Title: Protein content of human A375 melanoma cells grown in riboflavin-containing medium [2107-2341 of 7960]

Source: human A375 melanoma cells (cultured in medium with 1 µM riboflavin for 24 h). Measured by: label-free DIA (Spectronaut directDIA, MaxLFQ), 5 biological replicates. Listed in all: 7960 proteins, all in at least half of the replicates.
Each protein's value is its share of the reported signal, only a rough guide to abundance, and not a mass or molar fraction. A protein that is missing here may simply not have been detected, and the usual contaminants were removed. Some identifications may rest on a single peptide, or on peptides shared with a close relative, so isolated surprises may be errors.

2107. PSME2 [Q9UL46]; 58 ppm
2108. DDX24 [Q9GZR7]; 58 ppm
2109. NFKB2 [Q00653]; 58 ppm
2110. NAB2 [Q15742]; 58 ppm
2111. CCDC9B [Q6ZUT6]; 58 ppm
2112. TK1 [P04183]; 57 ppm
2113. EML4 [Q9HC35]; 57 ppm
2114. MAP7D1 [Q3KQU3]; 57 ppm
2115. CZIB [Q9NWV4]; 57 ppm
2116. BCAT1 [P54687]; 57 ppm
2117. MMP14 [P50281]; 57 ppm
2118. RB1 [P06400]; 57 ppm
2119. ATP5F1E/ATP5F1EP2 [P56381]; 57 ppm
2120. ANKFY1 [Q9P2R3]; 57 ppm
2121. CDK4 [P11802]; 57 ppm
2122. PTPN12 [Q05209]; 57 ppm
2123. ABRAXAS2 [Q15018]; 57 ppm
2124. NCLN [Q969V3]; 57 ppm
2125. DPF2 [Q92785]; 57 ppm
2126. DDRGK1 [Q96HY6]; 57 ppm
2127. SMARCE1 [Q969G3]; 57 ppm
2128. GTF3C5 [Q9Y5Q8]; 57 ppm
2129. MRPS9 [P82933]; 57 ppm
2130. ATP6V0C [P27449]; 57 ppm
2131. RBM15 [Q96T37]; 57 ppm
2132. TP53BP1 [Q12888]; 56 ppm
2133. MRPL24 [Q96A35]; 56 ppm
2134. STAT3 [P40763]; 56 ppm
2135. PBRM1 [Q86U86]; 56 ppm
2136. GPKOW [Q92917]; 56 ppm
2137. SKIC8 [Q9GZS3]; 56 ppm
2138. RPL22L1 [Q6P5R6]; 56 ppm
2139. ZEB1 [P37275]; 56 ppm
2140. USP9X [Q93008]; 56 ppm
2141. MAN2C1 [Q9NTJ4]; 56 ppm
2142. CDC23 [Q9UJX2]; 56 ppm
2143. PAM16 [Q9Y3D7]; 56 ppm
2144. GPX8 [Q8TED1]; 56 ppm
2145. RAD21 [O60216]; 56 ppm
2146. PITRM1 [Q5JRX3]; 56 ppm
2147. PDLIM1 [O00151]; 56 ppm
2148. RAD18 [Q9NS91]; 56 ppm
2149. RBM12B [Q8IXT5]; 55 ppm
2150. STXBP3 [O00186]; 55 ppm
2151. NPC2 [P61916]; 55 ppm
2152. AGL [P35573]; 55 ppm
2153. LANCL1 [O43813]; 55 ppm
2154. PC [P11498]; 55 ppm
2155. DNPEP [Q9ULA0]; 55 ppm
2156. NUP85 [Q9BW27]; 55 ppm
2157. OTUD6B [Q8N6M0]; 55 ppm
2158. VIRMA [Q69YN4]; 55 ppm
2159. NUP43 [Q8NFH3]; 55 ppm
2160. METTL13 [Q8N6R0]; 55 ppm
2161. ALDH1B1 [P30837]; 55 ppm
2162. TEX10 [Q9NXF1]; 55 ppm
2163. DDX41 [Q9UJV9]; 55 ppm
2164. DDX31 [Q9H8H2]; 55 ppm
2165. WDR70 [Q9NW82]; 55 ppm
2166. GNPNAT1 [Q96EK6]; 55 ppm
2167. MGST1 [P10620]; 55 ppm
2168. RBM28 [Q9NW13]; 55 ppm
2169. LARS2 [Q15031]; 55 ppm
2170. ZNF706 [Q9Y5V0]; 55 ppm
2171. HTATSF1 [O43719]; 55 ppm
2172. LRRC57 [Q8N9N7]; 54 ppm
2173. LYPLAL1 [Q5VWZ2]; 54 ppm
2174. ATL2 [Q8NHH9]; 54 ppm
2175. VKORC1L1 [Q8N0U8]; 54 ppm
2176. SAR1B [Q9Y6B6]; 54 ppm
2177. FOSL1 [P15407]; 54 ppm
2178. INTS11 [Q5TA45]; 54 ppm
2179. RPP30 [P78346]; 54 ppm
2180. OXA1L [Q15070]; 54 ppm
2181. NELFE [P18615]; 54 ppm
2182. METTL2B [Q6P1Q9]; 54 ppm
2183. EPHB4 [P54760]; 54 ppm
2184. HLA-C [P10321]; 54 ppm
2185. IVD [P26440]; 54 ppm
2186. PPP3CA [Q08209]; 54 ppm
2187. SLIT1 [O75093]; 54 ppm, seen in 4 of 5
2188. WBP2 [Q969T9]; 54 ppm
2189. DCAF1 [Q9Y4B6]; 54 ppm
2190. GTSF1 [Q8WW33]; 54 ppm
2191. CCZ1B/CCZ1 [P86790]; 54 ppm
2192. LMCD1 [Q9NZU5]; 54 ppm
2193. SLTM [Q9NWH9]; 54 ppm
2194. SAMHD1 [Q9Y3Z3]; 54 ppm
2195. ERAL1 [O75616]; 54 ppm
2196. HSPA4L [O95757]; 54 ppm
2197. DNAJC11 [Q9NVH1]; 54 ppm
2198. PDXK [O00764]; 54 ppm
2199. MORF4L2 [Q15014]; 54 ppm
2200. ATP6V1C1 [P21283]; 53 ppm
2201. NPTN [Q9Y639]; 53 ppm
2202. KDSR [Q06136]; 53 ppm
2203. ATP6AP2 [O75787]; 53 ppm
2204. STXBP1 [P61764]; 53 ppm
2205. SELENOI [Q9C0D9]; 53 ppm
2206. TMED7 [Q9Y3B3]; 53 ppm
2207. TMEM115 [Q12893]; 53 ppm
2208. RAMAC [Q9BTL3]; 53 ppm
2209. SEC16A [O15027]; 53 ppm
2210. SNX6 [Q9UNH7]; 53 ppm
2211. PDE1C [Q14123]; 53 ppm
2212. ARHGAP18 [Q8N392]; 53 ppm
2213. FKBP10 [Q96AY3]; 53 ppm
2214. MRGBP [Q9NV56]; 53 ppm
2215. PHF23 [Q9BUL5]; 53 ppm
2216. ZMPSTE24 [O75844]; 53 ppm
2217. POLR1A [O95602]; 53 ppm
2218. PIK3R4 [Q99570]; 53 ppm
2219. ATG7 [O95352]; 53 ppm
2220. UBXN4 [Q92575]; 53 ppm
2221. DCTN4 [Q9UJW0]; 53 ppm
2222. ALG1 [Q9BT22]; 53 ppm
2223. NDC1 [Q9BTX1]; 53 ppm
2224. AP3M1 [Q9Y2T2]; 53 ppm
2225. MRPL39 [Q9NYK5]; 53 ppm
2226. TMEM214 [Q6NUQ4]; 53 ppm
2227. RAE1 [P78406]; 53 ppm
2228. UBE4B [O95155]; 53 ppm
2229. PMVK [Q15126]; 53 ppm
2230. TBCD [Q9BTW9]; 52 ppm
2231. LIX1L [Q8IVB5]; 52 ppm
2232. OXCT1 [P55809]; 52 ppm
2233. GFUS [Q13630]; 52 ppm
2234. RBPJ [Q06330]; 52 ppm
2235. AGFG1 [P52594]; 52 ppm
2236. SEC63 [Q9UGP8]; 52 ppm
2237. SCAMP4 [Q969E2]; 52 ppm
2238. GMDS [O60547]; 52 ppm
2239. QTRT2 [Q9H974]; 52 ppm
2240. SKP1 [P63208]; 52 ppm
2241. CARS2 [Q9HA77]; 52 ppm
2242. ABT1 [Q9ULW3]; 52 ppm
2243. NHERF2 [Q15599]; 52 ppm
2244. TAMM41 [Q96BW9]; 52 ppm
2245. MRPL58 [Q14197]; 52 ppm
2246. BCAR3 [O75815]; 52 ppm
2247. KCTD15 [Q96SI1]; 52 ppm
2248. GCDH [Q92947]; 52 ppm
2249. HDGFL2 [Q7Z4V5]; 52 ppm
2250. CTAG1A [P78358]; 52 ppm
2251. PSMG2 [Q969U7]; 52 ppm
2252. MPRIP [Q6WCQ1]; 52 ppm
2253. HMOX2 [P30519]; 52 ppm
2254. GTF3C2 [Q8WUA4]; 52 ppm
2255. RPRD2 [Q5VT52]; 52 ppm
2256. PIK3C3 [Q8NEB9]; 52 ppm
2257. HIF1AN [Q9NWT6]; 51 ppm
2258. POLR1B [Q9H9Y6]; 51 ppm
2259. IPO8 [O15397]; 51 ppm
2260. CCDC25 [Q86WR0]; 51 ppm
2261. LAMP2 [P13473]; 51 ppm
2262. SUGP1 [Q8IWZ8]; 51 ppm
2263. PML [P29590]; 51 ppm
2264. NEMF [O60524]; 51 ppm
2265. TFIP11 [Q9UBB9]; 51 ppm
2266. CHAF1A [Q13111]; 51 ppm
2267. NDRG1 [Q92597]; 51 ppm
2268. EEF1B2 [P24534]; 51 ppm
2269. PIGT [Q969N2]; 51 ppm
2270. STRN4 [Q9NRL3]; 51 ppm
2271. CTSA [P10619]; 51 ppm
2272. PKLR [P30613]; 51 ppm, seen in 4 of 5
2273. GLB1 [P16278]; 51 ppm
2274. PPP2CA [P67775]; 51 ppm
2275. CORO7 [P57737]; 51 ppm
2276. POLR2G [P62487]; 51 ppm
2277. NSMCE3 [Q96MG7]; 51 ppm
2278. NIPSNAP2 [O75323]; 51 ppm
2279. POLD3 [Q15054]; 51 ppm
2280. OVCA2 [Q8WZ82]; 51 ppm
2281. URB1 [O60287]; 51 ppm
2282. ATP6V1G1 [O75348]; 51 ppm
2283. NIF3L1 [Q9GZT8]; 51 ppm
2284. TRAPPC1 [Q9Y5R8]; 51 ppm
2285. NPM3 [O75607]; 51 ppm
2286. CAV1 [Q03135]; 51 ppm
2287. DCP1A [Q9NPI6]; 51 ppm
2288. POLA2 [Q14181]; 51 ppm
2289. PACSIN2 [Q9UNF0]; 51 ppm
2290. ARFGAP2 [Q8N6H7]; 51 ppm
2291. HLTF [Q14527]; 50 ppm
2292. NUDCD2 [Q8WVJ2]; 50 ppm
2293. SDCBP [O00560]; 50 ppm
2294. TRIP6 [Q15654]; 50 ppm
2295. C11orf68 [Q9H3H3]; 50 ppm
2296. SPAG7 [O75391]; 50 ppm
2297. OPA1 [O60313]; 50 ppm
2298. EIF4G3 [O43432]; 50 ppm
2299. RUFY1 [Q96T51]; 50 ppm
2300. FAM50A [Q14320]; 50 ppm
2301. MRPL54 [Q6P161]; 50 ppm
2302. PFKL [P17858]; 50 ppm
2303. MAN2B1 [O00754]; 50 ppm
2304. POLR2C [P19387]; 50 ppm
2305. MRPL53 [Q96EL3]; 50 ppm
2306. FMC1 [Q96HJ9]; 50 ppm
2307. RAD54L2 [Q9Y4B4]; 50 ppm
2308. CCDC22 [O60826]; 50 ppm
2309. ATP6V1E1 [P36543]; 50 ppm
2310. UBE4A [Q14139]; 50 ppm
2311. PACSIN3 [Q9UKS6]; 50 ppm
2312. PTRH2 [Q9Y3E5]; 50 ppm
2313. CCDC137 [Q6PK04]; 50 ppm
2314. TMEM126A [Q9H061]; 50 ppm
2315. CASP7 [P55210]; 50 ppm
2316. AKAP8 [O43823]; 50 ppm
2317. PALM2AKAP2 [Q9Y2D5]; 50 ppm
2318. DDX51 [Q8N8A6]; 49 ppm
2319. SPR [P35270]; 49 ppm
2320. STAG1 [Q8WVM7]; 49 ppm
2321. COA6 [Q5JTJ3]; 49 ppm
2322. CSNK2A1 [P68400]; 49 ppm
2323. YLPM1 [P49750]; 49 ppm
2324. WDR26 [Q9H7D7]; 49 ppm
2325. PPIL4 [Q8WUA2]; 49 ppm
2326. CPD [O75976]; 49 ppm
2327. AKR7A2 [O43488]; 49 ppm
2328. ZFR [Q96KR1]; 49 ppm
2329. PHF14 [O94880]; 49 ppm
2330. MLF2 [Q15773]; 49 ppm
2331. SMAP2 [Q8WU79]; 49 ppm
2332. MOB4 [Q9Y3A3]; 49 ppm
2333. GTF2A2 [P52657]; 49 ppm
2334. OAS3 [Q9Y6K5]; 49 ppm
2335. NDUFS4 [O43181]; 49 ppm
2336. TBL1XR1 [Q9BZK7]; 49 ppm
2337. DUS1L [Q6P1R4]; 49 ppm
2338. VTI1B [Q9UEU0]; 49 ppm
2339. PPIL3 [Q9H2H8]; 49 ppm
2340. NCSTN [Q92542]; 49 ppm
2341. MT-ND2 [P03891]; 48 ppm